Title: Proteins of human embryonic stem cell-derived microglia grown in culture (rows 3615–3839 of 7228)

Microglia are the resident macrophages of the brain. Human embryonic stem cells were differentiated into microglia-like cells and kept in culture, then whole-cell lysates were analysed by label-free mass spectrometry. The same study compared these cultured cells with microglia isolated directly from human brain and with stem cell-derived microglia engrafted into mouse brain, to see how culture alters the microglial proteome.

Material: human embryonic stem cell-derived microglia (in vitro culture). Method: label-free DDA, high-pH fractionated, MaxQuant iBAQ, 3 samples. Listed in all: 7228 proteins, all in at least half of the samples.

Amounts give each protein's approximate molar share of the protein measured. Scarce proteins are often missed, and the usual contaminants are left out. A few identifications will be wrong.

3615. QTRT2 [Q9H974]; 12 ppm
3616. PPAT [Q06203]; 12 ppm
3617. NOC2L [Q9Y3T9]; 12 ppm
3618. C1D [Q13901]; 12 ppm
3619. MBD2 [Q9UBB5]; 12 ppm
3620. CCDC86 [Q9H6F5]; 12 ppm
3621. SLC2A3 [P11169]; 12 ppm
3622. DCTD [P32321]; 12 ppm
3623. WDR18 [Q9BV38]; 12 ppm
3624. RYBP [Q8N488]; 12 ppm
3625. AARSD1 [Q9BTE6]; 12 ppm
3626. PTPMT1 [Q8WUK0]; 12 ppm
3627. RASA3 [Q14644]; 12 ppm
3628. CNOT1 [A5YKK6]; 12 ppm
3629. FGD5 [Q6ZNL6]; 12 ppm
3630. PUM1 [Q14671]; 12 ppm
3631. B3GLCT [Q6Y288]; 12 ppm
3632. LAPTM5 [Q13571]; 12 ppm
3633. LEPROT [O15243]; 12 ppm
3634. TCF25 [Q9BQ70]; 12 ppm
3635. B3GAT3 [O94766]; 12 ppm
3636. PPWD1 [Q96BP3]; 12 ppm
3637. FHIT [P49789]; 12 ppm
3638. DYNLL1 [P63167]; 12 ppm
3639. PDGFB [P01127]; 12 ppm
3640. ZFR [Q96KR1]; 12 ppm
3641. NMD3 [Q96D46]; 12 ppm
3642. MRPL30 [Q8TCC3]; 12 ppm
3643. COG5 [Q9UP83]; 12 ppm
3644. CDK18 [Q07002]; 12 ppm
3645. TPRKB [Q9Y3C4]; 12 ppm
3646. C6orf120 [Q7Z4R8]; 12 ppm
3647. CDC73 [Q6P1J9]; 12 ppm
3648. SIRT5 [Q9NXA8]; 12 ppm
3649. PGGHG [Q32M88]; 12 ppm
3650. SMARCB1 [Q12824]; 12 ppm
3651. SREK1 [Q8WXA9]; 12 ppm
3652. SMARCE1 [Q969G3]; 12 ppm
3653. SPI1 [P17947]; 12 ppm
3654. PAPOLA [P51003]; 12 ppm
3655. ARL11 [Q969Q4]; 12 ppm
3656. CAMK2G [Q13555]; 12 ppm
3657. CLN5 [O75503]; 12 ppm
3658. TAPBPL [Q9BX59]; 12 ppm
3659. MCM4 [P33991]; 12 ppm
3660. MZT2B/MZT2A [Q6NZ67]; 12 ppm
3661. MINK1 [Q8N4C8]; 12 ppm
3662. GATAD2B [Q8WXI9]; 12 ppm
3663. IDUA [P35475]; 12 ppm
3664. NRP2 [O60462]; 12 ppm
3665. DCAF8 [Q5TAQ9]; 12 ppm
3666. NLRP2 [Q9NX02]; 12 ppm
3667. RIPK2 [O43353]; 12 ppm
3668. LIMK2 [P53671]; 12 ppm
3669. FLAD1 [Q8NFF5]; 12 ppm
3670. PI4KA [P42356]; 12 ppm
3671. GHDC [Q8N2G8]; 12 ppm
3672. GRSF1 [Q12849]; 12 ppm
3673. TMF1 [P82094]; 12 ppm
3674. TMEM230 [Q96A57]; 12 ppm
3675. SPECC1 [Q5M775]; 12 ppm
3676. CLEC11A [Q9Y240]; 12 ppm
3677. METTL13 [Q8N6R0]; 12 ppm
3678. FBXO7 [Q9Y3I1]; 12 ppm
3679. PILRA [Q9UKJ1]; 12 ppm
3680. FRMD8 [Q9BZ67]; 12 ppm
3681. PTGR3 [Q8N4Q0]; 12 ppm
3682. RPAP3 [Q9H6T3]; 12 ppm
3683. HOMER3 [Q9NSC5]; 12 ppm
3684. USP39 [Q53GS9]; 12 ppm
3685. DMXL2 [Q8TDJ6]; 12 ppm
3686. RBM17 [Q96I25]; 12 ppm
3687. MT-ND2 [P03891]; 12 ppm, seen in 2 of 3
3688. MAN1A1 [P33908]; 12 ppm
3689. GPR180 [Q86V85]; 12 ppm
3690. PGM2L1 [Q6PCE3]; 11 ppm
3691. PAFAH2 [Q99487]; 11 ppm
3692. LDAH [Q9H6V9]; 11 ppm
3693. FNBP1 [Q96RU3]; 11 ppm
3694. WDR12 [Q9GZL7]; 11 ppm
3695. BABAM1 [Q9NWV8]; 11 ppm
3696. ACYP2 [P14621]; 11 ppm
3697. RAB20 [Q9NX57]; 11 ppm
3698. FYTTD1 [Q96QD9]; 11 ppm
3699. GNPTG [Q9UJJ9]; 11 ppm
3700. USP47 [Q96K76]; 11 ppm
3701. MCM5 [P33992]; 11 ppm
3702. EOGT [Q5NDL2]; 11 ppm
3703. KIAA2013 [Q8IYS2]; 11 ppm
3704. SSH3 [Q8TE77]; 11 ppm
3705. TM6SF1 [Q9BZW5]; 11 ppm
3706. SRR [Q9GZT4]; 11 ppm
3707. VHL [P40337]; 11 ppm
3708. NUCB2 [P80303]; 11 ppm
3709. RMND1 [Q9NWS8]; 11 ppm
3710. SLC25A25 [Q6KCM7]; 11 ppm
3711. PSME3IP1 [Q9GZU8]; 11 ppm
3712. TIMM21 [Q9BVV7]; 11 ppm
3713. AKT1 [P31749]; 11 ppm
3714. MCMBP [Q9BTE3]; 11 ppm
3715. TIMM10 [P62072]; 11 ppm, seen in 2 of 3
3716. IVNS1ABP [Q9Y6Y0]; 11 ppm
3717. RBM28 [Q9NW13]; 11 ppm
3718. ACOX3 [O15254]; 11 ppm
3719. NDUFA3 [O95167]; 11 ppm
3720. CLYBL [Q8N0X4]; 11 ppm
3721. TSPAN14 [Q8NG11]; 11 ppm
3722. HSD17B14 [Q9BPX1]; 11 ppm
3723. RAPGEF1 [Q13905]; 11 ppm
3724. SUMF1 [Q8NBK3]; 11 ppm
3725. MROH1 [Q8NDA8]; 11 ppm
3726. RBM22 [Q9NW64]; 11 ppm
3727. RETN [Q9HD89]; 11 ppm, seen in 2 of 3
3728. PTDSS2 [Q9BVG9]; 11 ppm
3729. AP5B1 [Q2VPB7]; 11 ppm
3730. AAGAB [Q6PD74]; 11 ppm
3731. SGK3 [Q96BR1]; 11 ppm
3732. IGSF8 [Q969P0]; 11 ppm, seen in 2 of 3
3733. SLC1A3 [P43003]; 11 ppm
3734. CHERP [Q8IWX8]; 11 ppm
3735. IGF1 [P05019]; 11 ppm, seen in 2 of 3
3736. LARP4 [Q71RC2]; 11 ppm
3737. GALT [P07902]; 11 ppm
3738. PSTPIP2 [Q9H939]; 11 ppm
3739. ATP11A [P98196]; 11 ppm
3740. GOLGB1 [Q14789]; 11 ppm
3741. MMAA [Q8IVH4]; 11 ppm
3742. FLVCR2 [Q9UPI3]; 11 ppm
3743. ABHD3 [Q8WU67]; 11 ppm
3744. RRP1 [P56182]; 11 ppm
3745. CUL4A [Q13619]; 11 ppm
3746. KRR1 [Q13601]; 11 ppm
3747. AAR2 [Q9Y312]; 11 ppm
3748. DENND3 [A2RUS2]; 11 ppm
3749. GOLGA5 [Q8TBA6]; 11 ppm
3750. LMAN2L [Q9H0V9]; 11 ppm
3751. GTF2E1 [P29083]; 11 ppm
3752. PDIA5 [Q14554]; 11 ppm
3753. PDXP [Q96GD0]; 11 ppm
3754. TIMM17A [Q99595]; 11 ppm
3755. OLR1 [P78380]; 11 ppm
3756. PLBD1 [Q6P4A8]; 11 ppm
3757. ARFRP1 [Q13795]; 11 ppm
3758. MAP3K2 [Q9Y2U5]; 11 ppm
3759. ATP6V0A2 [Q9Y487]; 11 ppm
3760. UBL3 [O95164]; 11 ppm
3761. TBC1D8 [O95759]; 11 ppm
3762. SON [P18583]; 11 ppm
3763. TXNL4A [P83876]; 11 ppm
3764. CRLF3 [Q8IUI8]; 11 ppm
3765. SLC4A2 [P04920]; 11 ppm
3766. GOLM2 [Q6P4E1]; 11 ppm
3767. PIK3C3 [Q8NEB9]; 11 ppm
3768. CDC123 [O75794]; 11 ppm
3769. STK38 [Q15208]; 11 ppm
3770. TXN2 [Q99757]; 11 ppm, seen in 2 of 3
3771. CD1B [P29016]; 11 ppm
3772. DGKA [P23743]; 11 ppm
3773. TBC1D22A [Q8WUA7]; 11 ppm
3774. CRELD2 [Q6UXH1]; 11 ppm
3775. MERTK [Q12866]; 11 ppm
3776. HSPBP1 [Q9NZL4]; 11 ppm
3777. GSDMD [P57764]; 11 ppm
3778. KIN [O60870]; 11 ppm
3779. ZBTB9 [Q96C00]; 11 ppm, seen in 2 of 3
3780. ARR3 [P36575]; 11 ppm
3781. TMUB1 [Q9BVT8]; 11 ppm
3782. UBTD1/UBTD2 [Q9HAC8]; 10 ppm
3783. NOL7 [Q9UMY1]; 10 ppm
3784. ROGDI [Q9GZN7]; 10 ppm
3785. MARS2 [Q96GW9]; 10 ppm
3786. LEMD3 [Q9Y2U8]; 10 ppm
3787. KLC4 [Q9NSK0]; 10 ppm
3788. CLASP2 [O75122]; 10 ppm
3789. QTRT1 [Q9BXR0]; 10 ppm
3790. CLPTM1L [Q96KA5]; 10 ppm
3791. DHFR [P00374]; 10 ppm
3792. NAGPA [Q9UK23]; 10 ppm
3793. TRIP10 [Q15642]; 10 ppm
3794. PLCB3 [Q01970]; 10 ppm
3795. MDP1 [Q86V88]; 10 ppm
3796. RNASEH2B [Q5TBB1]; 10 ppm
3797. IGFBP4 [P22692]; 10 ppm
3798. PDRG1 [Q9NUG6]; 10 ppm
3799. HDAC2 [Q92769]; 10 ppm
3800. NUDT16 [Q96DE0]; 10 ppm
3801. NINJ1 [Q92982]; 10 ppm
3802. SCYL2 [Q6P3W7]; 10 ppm
3803. DCTPP1 [Q9H773]; 10 ppm
3804. STUB1 [Q9UNE7]; 10 ppm
3805. UBE2R2 [Q712K3]; 10 ppm
3806. CFDP1 [Q9UEE9]; 10 ppm
3807. ITCH [Q96J02]; 10 ppm
3808. RCOR1 [Q9UKL0]; 10 ppm
3809. ZRANB2 [O95218]; 10 ppm
3810. MAN1B1 [Q9UKM7]; 10 ppm
3811. NUDT18 [Q6ZVK8]; 10 ppm
3812. LUZP1 [Q86V48]; 10 ppm
3813. ASCC3 [Q8N3C0]; 10 ppm
3814. ARHGAP12 [Q8IWW6]; 10 ppm
3815. NSUN4 [Q96CB9]; 10 ppm
3816. ASS1 [P00966]; 10 ppm
3817. WDR55 [Q9H6Y2]; 10 ppm
3818. RNASEH2A [O75792]; 10 ppm
3819. ANO10 [Q9NW15]; 10 ppm
3820. GLRX2 [Q9NS18]; 10 ppm
3821. VPS8 [Q8N3P4]; 10 ppm
3822. ARL6IP4 [Q66PJ3]; 10 ppm
3823. FUT8 [Q9BYC5]; 10 ppm
3824. ALG11 [Q2TAA5]; 10 ppm
3825. TLR7 [Q9NYK1]; 10 ppm
3826. L2HGDH [Q9H9P8]; 10 ppm
3827. CD300LF [Q8TDQ1]; 10 ppm
3828. RUNX3 [Q13761]; 10 ppm, seen in 2 of 3
3829. NCS1 [P62166]; 10 ppm
3830. IDS [P22304]; 10 ppm
3831. RBM26 [Q5T8P6]; 10 ppm
3832. RAB22A [Q9UL26]; 10 ppm
3833. ANKMY2 [Q8IV38]; 10 ppm
3834. KIF13B [Q9NQT8]; 10 ppm
3835. RASAL2 [Q9UJF2]; 10 ppm
3836. USP11 [P51784]; 10 ppm
3837. FARP1 [Q9Y4F1]; 10 ppm
3838. PAF1 [Q8N7H5]; 10 ppm
3839. BCL10 [O95999]; 10 ppm